Actin-related protein 2/3 complex subunit 1B (ARPC1B) in Homo sapiens (entries 1 to 244 of 1223)

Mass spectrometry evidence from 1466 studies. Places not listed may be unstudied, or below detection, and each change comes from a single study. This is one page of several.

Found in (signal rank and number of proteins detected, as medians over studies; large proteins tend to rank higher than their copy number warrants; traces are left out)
IMR-90 cells; #6 of 7500 (1 study)
microglia; #58 of 7200 (1 study)
CD4+CCR6+ T cells; #61 of 5000 (1 study)
CD3+ T cells; #82 of 3100 (1 study)
monocytes (Homo sapiens with Zika virus); #80 of 2800 (1 study)
conventional CD4+ T cells; #92 of 3000 (1 study)
monocyte-derived mature dendritic cells; #110 of 3900 (1 study)
regulatory T cells; #98 of 3100 (1 study)
monocyte-derived mature dendritic cells (Homo sapiens with Human alphaherpesvirus 1); #110 of 3900 (1 study)
CD8+ T cell clones; #96 of 2800 (1 study)
monocyte-derived mature dendritic cells (Homo sapiens with Human alphaherpesvirus 2); #110 of 3900 (1 study)
monocyte-derived dendritic cells; #85 of 2100 (1 study)
mature monocyte-derived dendritic cells (Homo sapiens with human herpesvirus 2); #120 of 3800 (1 study)
iPSC-derived microglia; #130 of 4800 (4 studies, 71 to 200)
platelets; #120 of 3100 (7 studies, 61 to 160)
thymus; #120 of 3100 (1 study)
induced regulatory T cells; #130 of 3500 (1 study)
mature monocyte-derived dendritic cells; #140 of 3800 (1 study)
mature monocyte-derived dendritic cells (Homo sapiens with human herpesvirus 1); #140 of 3800 (1 study)
blood neutrophils; #130 of 3500 (10 studies, middle half 110 to 200)
intermediate monocytes; #140 of 4100 (1 study)
activated CD4+ T cells; #140 of 3400 (1 study)
low-density neutrophils; #130 of 3200 (1 study)
BT40 cells; #160 of 4600 (1 study)
CD4+ CAR-T cells; #170 of 5100 (1 study)
U1 cells (Homo sapiens with Human immunodeficiency virus 1); #200 of 6400 (1 study)
cultured adipocytes; #190 of 6000 (1 study)
peripheral blood leukocytes; #170 of 4100 (1 study)
monocytes; #140 of 2900 (4 studies, 78 to 150)
THP-1 cells (Homo sapiens with Semliki Forest virus); #200 of 4900 (1 study)
Mono-Mac-6 cells; #220 of 6000 (1 study)
OCI-AML5 cells; #220 of 5900 (1 study)
MV4-11 cells; #240 of 6300 (6 studies, 220 to 340)
intrahepatic cholangiocarcinoma cell lines; #160 of 2700 (1 study)
HLE-B3 cells; #210 of 4600 (1 study)
3D bone model; #180 of 3300 (1 study)
spleen; #170 of 3200 (1 study)
peripheral blood leukemia cells; #230 of 5600 (3 studies, 210 to 280)
CD34+ hematopoietic stem/progenitor cells; #260 of 7000 (1 study)
neutrophils; #170 of 2900 (5 studies, 92 to 1700)
osteoblasts; #270 of 7100 (1 study)
circulating osteoprogenitor cells; #170 of 2900 (1 study)
THP-1 cells (Homo sapiens with Mycobacterium marinum); #180 of 3100 (1 study)
CD4+ T cells; #230 of 5200 (4 studies, 120 to 1300)
umbilical cord blood; #150 of 2200 (1 study)
adipose tissue mast cells; #180 of 3000 (1 study)
dental pulp stem cells; #220 of 4400 (1 study)
SKM-1 cells; #250 of 6000 (1 study)
THP-1 macrophages; #190 of 3200 (11 studies, middle half 120 to 280)
macrophages; #200 of 3600 (2 studies, 66 to 330)
pericytes; #270 of 6500 (1 study)
T cells; #210 of 3700 (7 studies, 110 to 640)
LOUCY cells; #200 of 3600 (1 study)
skin mast cells; #180 of 2900 (1 study)
EOL-1 cells; #260 of 5900 (1 study)
OCI-AML2 cells; #250 of 5200 (2 studies, 240 to 260)
peripheral blood AML blasts; #260 of 5500 (1 study)
CD8+ T cells; #170 of 2400 (4 studies, 91 to 570)
monocyte-derived macrophages; #210 of 3400 (11 studies, middle half 150 to 350)
meibomian gland carcinoma cells; #220 of 3800 (1 study)
peripheral blood mononuclear cells; #280 of 5900 (5 studies, 100 to 360)
MM6 cells; #280 of 5900 (1 study)
PL-21 cells; #270 of 5700 (1 study)
AML cells; #280 of 5800 (4 studies, 160 to 1400)
ML-2 cells; #280 of 5800 (1 study)
chronic lymphocytic leukemia cells; #230 of 3800 (3 studies, 77 to 280)
THP-1 cells; #250 of 4400 (19 studies, middle half 180 to 350)
kidney tubular epithelial cells; #360 of 9200 (1 study)
OCI-AML3 cells; #260 of 4300 (3 studies, 240 to 530)
SD-1 cells; #290 of 5700 (1 study)
OCI cells; #210 of 2900 (1 study)
skin-derived mast cells; #250 of 4100 (1 study)
CD8+ CAR-T cells; #310 of 6400 (1 study)
PANC-1 and stellate cell co-culture; #180 of 2200 (1 study)
PLB-985 cells; #310 of 5900 (1 study)
U-87 MG cells; #290 of 5200 (4 studies, 210 to 2300)
QH cells; #240 of 3500 (1 study)
HSB-2 cells; #230 of 3300 (1 study)
ovarian tumor; #350 of 7300 (3 studies, 280 to 590)
pancreatic tumor epithelium; #230 of 3200 (1 study)
SIG-M5 cells; #310 of 5800 (1 study)
intervertebral disc (Homo sapiens with Mycobacterium tuberculosis); #150 of 1400 (1 study)
bronchial epithelial cells (Homo sapiens with Severe acute respiratory syndrome coronavirus 2); #300 of 5400 (1 study)
KG-1 cells; #320 of 6000 (1 study)
ACHN cells; #240 of 3400 (1 study)
liver sinusoidal endothelial cells; #350 of 6800 (1 study)
HPNE cells; #300 of 4900 (1 study)
carotid artery; #200 of 2200 (1 study)
hepatic stellate cells; #340 of 6400 (1 study)
leukemic stem/progenitor cells; #380 of 7800 (1 study)
DKFZ-BT40 cells; #320 of 5600 (1 study)
bone marrow; #270 of 3800 (2 studies, 200 to 330)
lentoid bodies; #400 of 8700 (1 study)
lymphoma cell lines; #410 of 9100 (1 study)
endothelial colony forming cells; #400 of 8300 (1 study)
lung endothelial cells; #400 of 8500 (1 study)
leukocytes; #130 of 880 (1 study)
Hs68 cells; #150 of 1200 (1 study)
RPTEC/TERT1 cells; #260 of 3300 (2 studies, 250 to 260)
bronchial epithelial cells (Homo sapiens with Severe acute respiratory syndrome-related coronavirus); #330 of 5400 (1 study)
head and neck squamous cell carcinoma tumor; #430 of 9200 (1 study)
HUVEC; #350 of 6000 (7 studies, 260 to 1000)
HUVEC-CS cells; #350 of 5900 (1 study)
MOLT-16 cells; #270 of 3400 (1 study)
kidney endothelial cells; #420 of 8500 (1 study)
blood; #270 of 3400 (1 study)
blood outgrowth endothelial cells; #420 of 8300 (1 study)
memory T cells; #350 of 5500 (1 study)
limbal epithelial stem cells; #300 of 4100 (1 study)
WM239A cells; #400 of 7200 (1 study)
MUTZ-3 cells; #300 of 4200 (1 study)
brain endothelial cells; #440 of 8500 (1 study)
RCC4 cells; #380 of 6300 (1 study)
pancreatic tumor stroma; #210 of 1900 (1 study)
skin fibroblasts; #300 of 3900 (10 studies, middle half 280 to 330)
bone marrow leukemic blasts; #220 of 2200 (1 study)
liver endothelial cells; #450 of 8400 (1 study)
cardiac endothelial cells; #450 of 8400 (1 study)
iPSC-derived macrophages; #330 of 4500 (4 studies, 150 to 600)
mobilized peripheral blood CD34+ cells; #450 of 8300 (1 study)
gingival crevicular fluid (Homo sapiens with microbial community); #240 of 2500 (1 study)
colorectal cancer organoids; #340 of 4600 (4 studies, 140 to 1500)
LM3 cells; #360 of 5300 (1 study)
articular cartilage; #310 of 3800 (2 studies, 250 to 370)
AML blasts; #380 of 5800 (2 studies, 170 to 580)
cultured cancer cells; #460 of 8300 (1 study)
mural thrombus; #210 of 1700 (1 study)
NB4 cells; #350 of 4900 (2 studies, 340 to 370)
HBEC3-KT cells; #350 of 4600 (1 study)
foreskin fibroblasts; #280 of 3000 (3 studies, 210 to 3900)
pericytes (Homo sapiens with Human immunodeficiency virus 1 with Severe acute respiratory syndrome coronavirus 2); #430 of 6500 (1 study)
ECRF24 cells; #310 of 3300 (1 study)
MFM223 and MDA-MB-231 cells; #450 of 6900 (1 study)
dermal fibroblasts; #390 of 5300 (10 studies, middle half 300 to 610)
aortic endothelial cells; #430 of 6100 (2 studies, 380 to 480)
iPSC-derived myoblasts; #410 of 5700 (1 study)
CD34+ bone marrow cells; #350 of 4100 (1 study)
tumor interstitial fluid; #200 of 1400 (2 studies, 190 to 220)
fibroblasts; #420 of 5700 (6 studies, 310 to 800)
HL-60 cells; #370 of 4600 (6 studies, 230 to 930)
endothelial cells; #360 of 4300 (1 study)
2-cell embryo; #430 of 6100 (1 study)
HCCLM3 cells; #420 of 5800 (1 study)
bronchial epithelial cells; #340 of 3700 (3 studies, 310 to 660)
ALL-SIL cells; #320 of 3300 (1 study)
HFFF2 cells; #460 of 6700 (1 study)
HFFF-TERT fibroblasts (Homo sapiens with human cytomegalovirus); #430 of 5800 (1 study)
HFF-1 cells (Homo sapiens with Monkeypox virus); #310 of 3000 (1 study)
pericytes (Homo sapiens with Severe acute respiratory syndrome coronavirus 2); #460 of 6500 (1 study)
placenta barrier model; #470 of 7000 (1 study)
HFF-1 cells; #390 of 4700 (4 studies, 260 to 760)
articular chondrocytes; #360 of 4000 (2 studies, 250 to 470)
NCI-H1650 cells; #330 of 3300 (1 study)
SW1710 cells; #290 of 2500 (1 study)
naive T cells; #430 of 5400 (1 study)
MEG-01 cells; #500 of 7300 (2 studies, 300 to 700)
giant cell tumor of bone cells; #490 of 7000 (1 study)
bone marrow mesenchymal progenitor cells; #340 of 3500 (1 study)
A549-ACE2 cells (Homo sapiens with Severe acute respiratory syndrome-related coronavirus); #440 of 5700 (1 study)
saliva (microbial community with Homo sapiens); #200 of 1100 (1 study)
KURAMOCHI cells; #420 of 5100 (1 study)
keratinocytes; #380 of 4100 (6 studies, 270 to 1100)
metastatic pancreatic ductal adenocarcinoma tumor; #500 of 7000 (1 study)
pancreatic cancer cell lines; #360 of 3500 (1 study)
AsPC-1 cells; #380 of 4000 (3 studies, 190 to 900)
NLF cells; #360 of 3600 (1 study)
coronary artery endothelial cells; #380 of 3900 (4 studies, 340 to 450)
pelvis; #450 of 5400 (1 study)
HEL92.1.7 cells; #470 of 5800 (1 study)
proximal colon; #240 of 1600 (1 study)
U937 cells; #450 of 5400 (6 studies, 310 to 1200)
CCRF-CEM cells; #370 of 3600 (1 study)
OV81.2 cells; #520 of 7200 (1 study)
distal colon; #240 of 1600 (1 study)
sonicate fluid; #270 of 1900 (2 studies, 240 to 290)
MM.1S cells; #470 of 5600 (8 studies, middle half 290 to 570)
RS4;11 cells; #480 of 5800 (1 study)
SK-MEL-147 cells; #560 of 8000 (1 study)
HMEC-1 cells; #360 of 3300 (1 study)
B cells; #340 of 2900 (3 studies, 140 to 860)
SaOS-2 cells; #470 of 5400 (2 studies, 320 to 610)
HaCaT cells (Homo sapiens with Human alphaherpesvirus 1); #480 of 5800 (1 study)
terminal ileum; #250 of 1500 (1 study)
PEER cells; #370 of 3400 (1 study)
melanoma; #540 of 7300 (3 studies, 540 to 640)
alveolar type 2 epithelial cells; #320 of 2600 (1 study)
germinal vesicle oocytes; #500 of 6000 (1 study)
OMM2.5 cells; #370 of 3400 (1 study)
SK-MEL-28 cells; #540 of 7000 (2 studies, 500 to 580)
786-O cells; #300 of 2200 (1 study)
adipose-derived stem cells; #360 of 3100 (1 study)
fibroblasts (Homo sapiens with Murine respirovirus); #550 of 7300 (1 study)
myoblasts (Homo sapiens with Zika virus); #370 of 3300 (1 study)
Jurkat cells; #500 of 5900 (18 studies, middle half 460 to 620)
placental villi (Homo sapiens with Zika virus); #370 of 3200 (1 study)
BxPC-3 cells; #380 of 3300 (3 studies, 380 to 480)
oral squamous cell carcinoma; #440 of 4600 (1 study)
liver metastasis; #560 of 7000 (1 study)
Tig120 fibroblasts; #400 of 3500 (1 study)
umbilical vein endothelial cells; #430 of 4100 (6 studies, 200 to 1100)
gingival crevicular fluid; #200 of 880 (1 study)
H4 cells; #480 of 5100 (1 study)
naive B cells; #390 of 3300 (2 studies, 130 to 650)
ME-1 cells; #520 of 5800 (1 study)
ileum; #400 of 3500 (1 study)
LS1034 cells; #610 of 7900 (1 study)
WI-38 cells; #350 of 2500 (1 study)
cholangiocytes; #600 of 7500 (1 study)
aortic smooth muscle cells; #500 of 5300 (1 study)
UT-7 cells; #530 of 5900 (1 study)
bone marrow mesenchymal stem cells; #440 of 4000 (3 studies, 310 to 670)
HPAF-II cells; #360 of 2700 (3 studies, 360 to 940)
cancer-associated fibroblasts; #570 of 6700 (2 studies, 280 to 860)
NCI-H2030 cells; #530 of 5600 (2 studies, 460 to 590)
KGN cells; #450 of 4100 (3 studies, 280 to 510)
endometrium; #440 of 4000 (1 study)
gastric tumor tissue immune cells; #290 of 1600 (1 study)
ocular surface; #280 of 1600 (1 study)
brain microvascular endothelial cells; #500 of 4900 (5 studies, 440 to 590)
femoral artery; #430 of 3600 (1 study)
KARPAS-45 cells; #410 of 3400 (1 study)
choroid plexus organoids; #570 of 6300 (1 study)
SW480 cells; #580 of 6500 (9 studies, middle half 490 to 870)
Panc-1 cells; #540 of 5600 (8 studies, middle half 490 to 690)
pancreatic tumor; #510 of 5100 (4 studies, 190 to 1600)
LX-2 cells; #620 of 7300 (2 studies, 450 to 780)
SK-N-SH cells (Homo sapiens with Japanese encephalitis virus); #410 of 3200 (1 study)
SW480 and SW620 cells; #440 of 3700 (1 study)
internal thoracic artery endothelial cells; #400 of 3000 (1 study)
SK-MEL-2 cells; #590 of 6600 (1 study)
A-498 cells; #530 of 5300 (2 studies, 280 to 790)
bronchoalveolar lavage fluid (Homo sapiens with Severe acute respiratory syndrome coronavirus 2); #200 of 720 (1 study)
SCaBER cells; #540 of 5400 (1 study)
SK-N-SH cells (Homo sapiens with West Nile virus); #420 of 3200 (1 study)
nasal epithelium ALI culture (Homo sapiens with Severe acute respiratory syndrome coronavirus 2); #480 of 4300 (1 study)
SKOV3-IP1 cells; #580 of 6300 (1 study)
Kasumi-1 cells; #490 of 4500 (3 studies, 450 to 520)
tonsil; #440 of 3600 (2 studies, 220 to 660)
NCI-H1975 cells; #550 of 5500 (2 studies, 490 to 610)
nasal epithelium ALI culture; #490 of 4300 (1 study)
placental villi; #420 of 3200 (1 study)
pancreatic cancer cells; #590 of 6300 (3 studies, 340 to 1700)
NBL-S cells; #470 of 3900 (1 study)
iPSC-derived astrocytes (Homo sapiens with JC polyomavirus); #660 of 7600 (1 study)